Title: hutC, Histidine utilization repressor in Pseudomonas putida

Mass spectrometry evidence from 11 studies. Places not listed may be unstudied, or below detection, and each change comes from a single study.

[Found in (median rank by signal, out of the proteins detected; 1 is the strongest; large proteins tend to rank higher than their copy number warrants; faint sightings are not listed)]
- cultured cells; rank 1300 of 2000 (11 studies, middle half 1100 to 1400)

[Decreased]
- fleQ deletion vs parent strain — engineered Pseudomonas putida KT2440 strain 2162 cells — 3.6× (n=4)
- gacA deletion vs parent strain — engineered Pseudomonas putida KT2440 strain 2162 cells — 2.1× (n=4)
- p-coumarate added to D-alanine and L-malate vs D-alanine and L-malate alone — engineered Pseudomonas putida KT2440 strain grown in M9 minimal medium — 1.9× (n=3)